# Caenorhabditis elegans lec-11 – Galectin

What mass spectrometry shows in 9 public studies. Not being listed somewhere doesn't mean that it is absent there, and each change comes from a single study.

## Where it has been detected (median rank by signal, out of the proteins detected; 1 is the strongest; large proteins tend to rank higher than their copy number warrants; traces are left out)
adult worm  no. 1200 of 1900 (1 study)
intestine  no. 1500 of 2200 (1 study)
whole organism  no. 2400 of 5100 (2 studies, 1900 to 2900)
whole body  no. 2800 of 5100 (3 studies, 1900 to 2800)

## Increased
adult day 10 vs adult day 1, in single whole adult Caenorhabditis elegans worms: quantified only in Day 10 (n=10)
adult day 10 vs adult day 5, in single whole adult Caenorhabditis elegans worms: 1.7-fold (n=10)
UV-B (60 mJ/cm2, 6 h) vs mock treatment, in whole L1 larvae of Caenorhabditis elegans (wild type N2): 1.8-fold (n=5)
UV-B (60 mJ/cm2, 6 h) vs mock treatment, in whole L1 larvae of Caenorhabditis elegans lin-52(n771) mutants: 1.8-fold (n=5)
day 6 vs day 0, wild type, in insoluble protein aggregates from Caenorhabditis elegans: 10-fold (n=3)
day 15 vs day 1 of adulthood, wild type, in whole adult C. elegans worms: 2.5-fold (n=4)
adult day 12 vs adult day 2, both control RNAi, in whole adult Caenorhabditis elegans worms fed E. coli HT115: 2.2-fold (n=5)

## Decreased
tif-1A RNAi vs control RNAi at adult day 12, in whole adult Caenorhabditis elegans worms fed E. coli HT115: 1.8-fold (n=5)
ncl-1 RNAi vs control RNAi at adult day 12, in whole adult Caenorhabditis elegans worms fed E. coli HT115: 1.7-fold (n=5)

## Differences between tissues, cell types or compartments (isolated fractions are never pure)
gonad vs intestine, single-worm tissue, in Caenorhabditis elegans: quantified only in intestine, 1 worm (n=6)